Probable ATP-dependent RNA helicase DDX5 (DDX5) in Sus scrofa [A0A286ZM27]

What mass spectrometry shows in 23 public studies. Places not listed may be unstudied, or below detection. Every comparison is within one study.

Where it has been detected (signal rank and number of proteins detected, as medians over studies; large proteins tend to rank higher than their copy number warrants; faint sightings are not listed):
- granulosa cells; rank 110 of 3100 (1 study)
- jejunum; rank 270 of 3500 (1 study)
- pancreatic ductal organoids; rank 420 of 8300 (1 study)
- endometrium; rank 350 of 5100 (1 study)
- IPEC-J2 cells; rank 260 of 2000 (1 study)
- IPEC-J2 cells (Sus scrofa with Salmonella enterica); rank 300 of 2100 (1 study)
- anterior pituitary cells; rank 530 of 6400 (1 study)
- proximal colon; rank 420 of 3500 (1 study)
- cecum; rank 620 of 3500 (1 study)
- airway leukocytes; rank 530 of 2400 (1 study)
- lung; rank 770 of 4200 (2 studies, 600 to 930)
- distal colon; rank 710 of 3200 (1 study)
- pituitary gland; rank 1000 of 6400 (1 study)
- pancreas; rank 1100 of 6500 (2 studies, 910 to 1300)
- stomach fundus; rank 700 of 2400 (1 study)
- kidney; rank 880 of 3300 (1 study)
- caudate nucleus; rank 1100 of 5100 (1 study)
- duodenum; rank 1000 of 3500 (1 study)
- liver; rank 1300 of 5600 (1 study)
- cerebral cortex; rank 1200 of 4600 (1 study)
- skeletal muscle; rank 1000 of 3000 (1 study)
- stomach pylorus; rank 1100 of 3000 (1 study)
- ileum; rank 1200 of 3300 (1 study)
- lung; rank 1500 of 4600 (1 study)
- jejunum (Sus scrofa domesticus with Porcine epidemic diarrhea virus); rank 790 of 1300 (1 study)
- breast; rank 1100 of 2200 (1 study)
- lung upper lobe; rank 1300 of 2900 (1 study)
- lung lower lobe; rank 1400 of 3200 (1 study)
- longissimus dorsi muscle; rank 2000 of 5100 (1 study)
- heart left ventricle; rank 2300 of 3500 (1 study)

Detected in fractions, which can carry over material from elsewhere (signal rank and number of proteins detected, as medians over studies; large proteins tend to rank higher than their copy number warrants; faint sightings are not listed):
- liver, microsomes; rank 500 of 1800 (1 study)

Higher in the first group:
- jejunum of 7-day-old piglets; PEDV infection vs uninfected control: 2.1-fold (n=7)

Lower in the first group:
- backfat of Ningxiang barrow pigs; 240 days vs 60 days of age: 1.3-fold (n=3)